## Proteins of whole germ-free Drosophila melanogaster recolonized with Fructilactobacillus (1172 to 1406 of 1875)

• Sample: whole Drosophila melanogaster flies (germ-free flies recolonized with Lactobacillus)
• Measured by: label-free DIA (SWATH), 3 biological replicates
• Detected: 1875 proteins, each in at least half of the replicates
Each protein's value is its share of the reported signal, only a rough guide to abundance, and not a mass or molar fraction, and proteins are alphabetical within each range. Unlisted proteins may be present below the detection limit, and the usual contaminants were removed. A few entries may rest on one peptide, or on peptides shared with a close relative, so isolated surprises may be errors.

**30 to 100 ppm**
Gene,Protein id,Name
ABCB7,Q9W0C5,"ATP binding cassette subfamily B member 7, isoform A"
Adi1,Q6AWN0,Acireductone dioxygenase
ALiX,Q9VB05,BRO1 domain-containing protein
Ank2,M9MRX4,"Ankyrin 2, isoform U"
Ars2,Q9V9K7,Serrate RNA effector molecule homolog
axo,M9PE65,Axotactin
BEST:GH10831,Q6NMY2,C-type lectin domain-containing protein
beta-PheRS,Q9VCA5,Phenylalanine--tRNA ligase beta subunit
CCT6,Q9VXQ5,Chaperonin containing TCP1 subunit 6
CD98hc,A0A0B4KGE4,"CD98 heavy chain, isoform G"
CG10135,Q9VG26,MIP06012p
CG117799,Q9VDZ7,Mitochondrial import inner membrane translocase subunit TIM44
CG12726,Q9VYC9,Chitin-binding type-2 domain-containing protein
CG13665,Q8IMT4,CHK domain-containing protein
CG30022,Q86PD3,Lactamase_B domain-containing protein
clu,A1ZAB5,Protein clueless
coro,A0A0B4KEJ7,Coronin
CT16527,Q9VPZ5,COesterase domain-containing protein
CT19169,Q961R9,MFS domain-containing protein
CtBP,O46036,C-terminal-binding protein
CysRS,Q7KN90,"Cysteine--tRNA ligase, cytoplasmic"
Dek,Q8T0D3,SAP domain-containing protein
Dhrs4,Q9VRJ4,Dehydrogenase/reductase 4
Dlic,Q9VZ20,Dynein light intermediate chain
Dmel\CG10151,B7YZH1,FI20143p1
Dmel\CG12289,Q9VTI3,PfkB domain-containing protein
Dmel\CG13284,Q8IGQ3,RE48687p
Dmel\CG1416,Q9V9Q4,Aha1_N domain-containing protein
Dmel\CG14445,X2JAM0,"Uncharacterized protein, isoform C"
Dmel\CG14615,Q9VR51,RE68036p
Dmel\CG14933,Q9VKE7,Kazal-like domain-containing protein
Dmel\CG15141,Q9VJE3,UBR-type domain-containing protein
Dmel\CG30069,A1Z9M5,SAXO downstream of blistered
Dmel\CG3702,Q9VQX6,LP05054p
Dmel\CG5107,Q9VBQ4,GH01257p
Dmel\CG6983,Q9VSK4,Adipose-secreted signaling protein
Dmel\CG7029,Q86B80,"Uncharacterized protein, isoform A"
Dmel\CG9281,Q9VXR5,ATP-binding cassette sub-family F member 2
eIF3h,Q9U9Q4,Eukaryotic translation initiation factor 3 subunit H
faf,P55824,Probable ubiquitin carboxyl-terminal hydrolase FAF
fiz,Q9VY04,"Fezzik, isoform A"
gammaCOP,Q8I0G5,Coatomer subunit gamma
GC1,Q9VGF7,"Glutamate carrier 1, isoform A"
Gint3,Q7K0S5,UBX domain-containing protein
Gss2,Q86B44,Glutathione synthetase
GstE6,A1ZB71,Glutathione S transferase E6
HDAC6,M9PJN5,UBP-type domain-containing protein
IleRS,Q8MSW0,Isoleucyl-tRNA synthetase
Jhbp14,Q9Y143,BcDNA.GH05536
kis,B7Z002,"Kismet, isoform C"
LKRSDH,Q9VLX0,Lysine ketoglutarate reductase
Lnpk,Q7K2N0,Endoplasmic reticulum junction formation protein lunapark
mahe,Q9W3M7,RNA helicase
Manf,Q9XZ63,Mesencephalic astrocyte-derived neurotrophic factor homolog
MRP,Q7KTC0,"Multidrug-Resistance like protein 1, isoform I"
msps,Q9VEZ3,Protein mini spindles
MsrA,P08761,Peptide methionine sulfoxide reductase
Nap1,Q9W1G7,LD21576p
ND-15,Q7K1C0,Complex I-15 kDa
ND-MNLL,Q9W3N7,Complex I-MNLL
Nepl19,Q9VAS1,Neprilysin-like 19
Non2,Q9VZY0,SWIB domain-containing protein
norpA,P13217,"1-phosphatidylinositol 4,5-bisphosphate phosphodiesterase"
NUCB1,Q9VVK7,Nucleobindin 1
Pcyt1,Q7K4C7,CTP_transf_like domain-containing protein
pdgy,Q9VXZ8,Luciferin 4-monooxygenase
Pgls,Q9VZ64,Probable 6-phosphogluconolactonase
Pgm2a,A1Z7P1,Phosphoglucomutase 2a
PNPase,Q9V9X7,Polyribonucleotide nucleotidyltransferase
ppl,Q9U616,"Glycine cleavage system H protein, mitochondrial"
primo-1,P82890,Low molecular weight phosphotyrosine protein phosphatase 1
ps,A0A0B4KGY6,RNA-binding protein Pasilla
PSMG1,Q9VNI4,Proteasome assembly chaperone 1
Pur-alpha,Q9V4D9,"Purine-rich binding protein-alpha, isoform B"
raw,Q9VLI4,"Raw, isoform A"
Rbp1,Q02427,RNA-binding protein 1
RpL35A,Q9VNB9,60S ribosomal protein L35a
Rpn11,Q9V3H2,26S proteasome non-ATPase regulatory subunit 14
rtp,Q9VN91,MORN repeat-containing protein 4 homolog
Sec63,Q9VS57,J domain-containing protein
Sfp24Bb,B4ZJ91,BPTI/Kunitz inhibitor domain-containing protein
Sfp87B,B4ZJA7,GEO13347p1
Sh3beta,Q9NFP5,SH3 domain-binding glutamic acid-rich protein homolog
SmD2,Q9VI10,Probable small nuclear ribonucleoprotein Sm D2
Tg,Q9VLU2,TGc domain-containing protein
TRAM,Q9W5C2,Translocating chain-associated membrane protein
Wnk,M9PGC5,Serine/threonine-protein kinase Wnk

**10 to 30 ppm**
Gene,Protein id,Name
10737,B7YZL3,"Uncharacterized protein, isoform T"
15010468,Q9VLM9,Haloacid dehalogenase-like hydrolase domain-containing protein 2
26-29-p,Q9V3U6,26-29kD-proteinase
AANATL7,Q9W4Y1,"Arylalkylamine N-acetyltransferase-like 7, isoform A"
Acp32CD,O46203,Accessory gland protein Acp32CD
Ance,Q10714,Angiotensin-converting enzyme
anon-EST:Posey161,Q9VHK7,GEO07179p1
antdh,Q9VZ19,Antdh
Arlr,Q9VZ49,Endoribonuclease Arlr
B52,P26686,Serine-arginine protein 55
bbg,Q9VUE8,"Big bang, isoform C"
bel,Q9VHP0,ATP-dependent RNA helicase bel
BG:DS01759.2,Q9V3Y7,"Uncharacterized protein, isoform A"
blp,Q9VF08,Mitochondrial import inner membrane translocase subunit Tim16
BP1015,Q2PE19,DUF753 domain-containing protein
Caf1-55,Q24572,Chromatin assembly factor 1 p55 subunit
CCT2,Q9W392,CCT-beta
CCT4,Q9VK69,T-complex protein 1 subunit delta
Cdep,A8JQT5,Moesin/ezrin/radixin homolog 1
CG10727,Q9VRR3,CRAL-TRIO domain-containing protein
CG13621,Q9VC53,BolA-like protein DDB_G0274169
CG16933,Q8IPX4,"Uncharacterized protein, isoform A"
CG32780,X2JCG8,Oligopeptide transporter 1
CG3760,Q8MMC4,Protein CDV3 homolog
CG4666,Q9W440,Protein THEM6
CG8475,Q9VLS1,Probable phosphorylase b kinase regulatory subunit beta
CG8891,Q9VMW7,Inosine triphosphate pyrophosphatase
cg9346,Q9W2N6,U2 snRNP-associated SURP motif-containing protein
Coa7,Q9W5N0,Cytochrome c oxidase assembly factor 7 homolog
Col4a1,P08120,Collagen alpha-1(IV) chain
cpa,Q9W2N0,F-actin-capping protein subunit alpha
cpx,Q8IPM8,Complexin
crim,Q9VTM6,UPAR/Ly6 domain-containing protein crim
CT37177,Q9VQT5,BPTI/Kunitz inhibitor domain-containing protein
Ctr1B,Q9VHS6,Copper transporter
Cyp9b2,Q9V4I1,Cytochrome P450 9b2
Cyt-b5-r,P19967,Cytochrome b5-related protein
Dhc93AB,A0A0B4KHJ4,"Dynein heavy chain at 93AB, isoform C"
Dmel\CG10467,Q9VRU1,Aldose 1-epimerase
Dmel\CG10512,Q9VP68,"Uncharacterized protein, isoform A"
Dmel\CG11444,Q9W4J4,PP28 domain-containing protein
Dmel\CG12355,A8JNT1,"Uncharacterized protein, isoform B"
Dmel\CG1236,Q8I725,Glyoxylate reductase/hydroxypyruvate reductase
Dmel\CG1513,A1Z814,Oxysterol-binding protein
Dmel\CG17271,Q9VDI5,EF-hand domain-containing protein
Dmel\CG2004,Q9W3C3,CHK domain-containing protein
Dmel\CG2076,Q9VZ34,RH72958p
Dmel\CG2310,Q7JZY1,RE06389p
Dmel\CG31195,Q8IN49,MIP05539p
Dmel\CG31373,Q8INL3,Peptide deformylase
Dmel\CG34215,A8DY49,SVWC domain-containing protein
Dmel\CG4186,Q9VPC2,Coiled-coil-helix-coiled-coil-helix domain-containing protein 7
Dmel\CG5089,Q8T0U2,GH06435p
Dmel\CG5561,Q9VQ02,AT11641p
Dmel\CG5793,Q9VDE2,FAA_hydrolase domain-containing protein
Dmel\CG6910,Q9VTU9,Inositol oxygenase
Dmel\CG7632,Q9VP50,AB hydrolase-1 domain-containing protein
Dmel\CG8132,Q9VHE4,CN hydrolase domain-containing protein
Dmel\CG8778,A1Z934,SD19268p
Dmel\CG9399,Q9VHB1,Mitochondrial pyruvate carrier
DnaJ-1,Q24133,DnaJ protein homolog 1
dnc,Q9W4T4,"3',5'-cyclic-AMP phosphodiesterase, isoform I"
e,Q9VDC6,Beta-alanyl-bioamine nonribosomal peptide synthetase ebony
EG:103E12.2,Q9W5B4,GH18858p
EG:118B3.2,Q0KHX7,Calponin-homology (CH) domain-containing protein
eIF3k,Q9W2D9,Eukaryotic translation initiation factor 3 subunit K
eIF3l,Q9VTU4,Eukaryotic translation initiation factor 3 subunit L
EMC1,Q9VHY6,ER membrane protein complex subunit 1
EMC3,Q9VKR0,ER membrane protein complex subunit 3
Fas2,P34082,Fasciclin-2
FBgn 33734,Q7K4T8,LD23856p
Fpps,Q7KN61,Farnesyl pyrophosphate synthase
frj,Q9VMD5,Membrane-bound acylglycerophosphatidylinositol O-acyltransferase frj
Gar1,Q7KVQ0,H/ACA ribonucleoprotein complex subunit 1
Gasp,Q9VNL0,"Gasp, isoform A"
GCS2alpha,Q7KMM4,Gal_mutarotas_2 domain-containing protein
Gld,P18173,"Glucose dehydrogenase [FAD, quinone]"
GstE13,Q7JVI6,"Glutathione S transferase E13, isoform A"
hebe,Q7K568,GH10642p
Hrb87F,P48810,Heterogeneous nuclear ribonucleoprotein 87F
Hsp60B,Q9VPS5,"60 kDa heat shock protein homolog 1, mitochondrial"
hyd,P51592,E3 ubiquitin-protein ligase hyd
inaD,Q24008,Inactivation-no-after-potential D protein
Ir94f,Q8IMY8,Ionotropic receptor 94f
jef,A1Z9U2,MFS_1_like domain-containing protein
JhI-26,Q7K0P0,CHK domain-containing protein
Jon65Aiii,Q9VRS3,Peptidase S1 domain-containing protein
Klp3A,Q9XZ29,Kinesin motor domain-containing protein
ksh,Q9VWH8,Protein kish
Lis-1,Q7KNS3,Lissencephaly-1 homolog
loopin-1,Q7K2S9,Cysteinylglycine-S-conjugate dipeptidase
Lsd-2,Q9VXY7,Lipid storage droplets surface-binding protein 2
MCU,Q8IQ70,"Calcium uniporter protein, mitochondrial"
MESK2,Q9GU50,GH09802p
MetRS,A1ZBE9,"Methionine--tRNA ligase, cytoplasmic"
mfrn,Q9VAY3,Mitoferrin
mod,P13469,DNA-binding protein modulo
mRpL19,Q9VHN6,Large ribosomal subunit protein bL19m
msk,Q9VSD6,Importin N-terminal domain-containing protein
ND-19,Q9W125,NADH dehydrogenase [ubiquinone] 1 alpha subcomplex subunit 8
Ndf,Q8T079,Cytokine-like nuclear factor N-PAC
nemy,Q7JR72,Cytochrome b561 domain-containing protein
Nepl15,Q9VCU1,FI07649p
Nfs1,Q9VKD3,"Cysteine desulfurase, mitochondrial"
ninaE,P06002,Opsin Rh1
Ntf-2,Q9VRD6,NTF2 domain-containing protein
Oat,Q9VW26,"Ornithine aminotransferase, mitochondrial"
Obp56e,Q7K088,GEO08224p1
Opa1,A1Z9N0,"Dynamin-like 120 kDa protein, form S1"
osp,Q27421,Protein outspread
Pfdn5,Q9VCZ8,Probable prefoldin subunit 5
Pmi,Q8IQ56,"Transmembrane protein 11 homolog, mitochondrial"
Ppat-Dpck,Q9VRP4,CTP_transf_like domain-containing protein
Roe1,P48604,"GrpE protein homolog, mitochondrial"
Rpn13,Q7K2G1,Proteasomal ubiquitin receptor ADRM1 homolog
Sccpdh1,Q9VN86,Sacchrp_dh_NADP domain-containing protein
ScpX,Q9VJ43,Non-specific lipid-transfer protein
Sec22,M9PGI6,"Secretory 22, isoform B"
Sec23,A0A0B4K5Z8,Protein transport protein SEC23
sel,Q7JXF7,Protein seele
sgll,Q9VHZ5,Pyridoxal 5'-phosphate synthase
SkpA,O77430,GEO01111p1
SkpB,Q7KJ69,GEO01805p1
Slh,Q24179,Protein sly1 homolog
slif,Q9VNP7,AA_permease_C domain-containing protein
Snap25,P36975,Synaptosomal-associated protein 25
snRNP-U1-70K,P17133,U1 small nuclear ribonucleoprotein 70 kDa
snu,Q9VAU1,ABC transporter domain-containing protein
Srp68,Q9VSS2,Signal recognition particle subunit SRP68
Surf4,O18405,Surfeit locus protein 4 homolog
Syx1A,Q24547,Syntaxin-1A
Taf7,Q9VHY5,Transcription initiation factor TFIID subunit 7
Taldo,Q9W1G0,Probable transaldolase
Tango1,Q9VMA7,Transport and Golgi organization protein 1
ttm50,Q9W4V8,Mitochondrial import inner membrane translocase subunit TIM50-C
Txl,Q9VRP3,AT08565p
uex,A0A0B7P9G0,Unextended protein
Ufl1,Q9VI55,E3 UFM1-protein ligase 1 homolog
Ugt35B1,Q9VGT0,UDP-glucuronosyltransferase
unc-13,H9XVP2,"Unc-13, isoform E"
Uqcc1,Q9VRZ7,Ubiquinol-cytochrome c reductase complex assembly factor 1
Usp7,Q9VYQ8,Ubiquitin carboxyl-terminal hydrolase 7
Vap33,Q9W4N8,MSP domain-containing protein
VhaAC45,Q7JR49,V-type proton ATPase subunit S1
vig,Q9V426,HABP4_PAI-RBP1 domain-containing protein
vig2,Q9VBX3,HABP4_PAI-RBP1 domain-containing protein
Vps4,Q9Y162,Vesicle-fusing ATPase
yip7,Q9VRS4,Peptidase S1 domain-containing protein